## SPCC23B6.01c (Oxysterol-binding protein homolog C23B6.01c) in Schizosaccharomyces pombe

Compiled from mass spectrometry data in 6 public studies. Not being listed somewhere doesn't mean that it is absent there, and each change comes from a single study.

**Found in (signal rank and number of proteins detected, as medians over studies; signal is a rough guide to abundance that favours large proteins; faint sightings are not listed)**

- cultured cells | no. 290 of 1800 (4 studies, 230 to 450)

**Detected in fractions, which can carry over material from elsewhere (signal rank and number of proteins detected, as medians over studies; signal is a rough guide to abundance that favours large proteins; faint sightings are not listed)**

- cultured cells, culture medium | no. 390 of 2800 (1 study)

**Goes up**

- Schizosaccharomyces pombe whole-cell lysates | phosphate-free medium for 4 h vs before starvation | 1.4×
- Schizosaccharomyces pombe whole-cell lysates | phosphate-free medium for 8 h vs before starvation | 1.5×
- Schizosaccharomyces pombe whole-cell lysates | phosphate-free medium for 12 h vs before starvation | 1.5×
- Schizosaccharomyces pombe whole-cell lysates | phosphate-free medium for 24 h vs before starvation | 1.4×
- culture medium of Schizosaccharomyces pombe cells grown in defined synthetic medium for 12 h | phosphate starvation for 12 h vs phosphate-replete medium | 2.3× (n=3)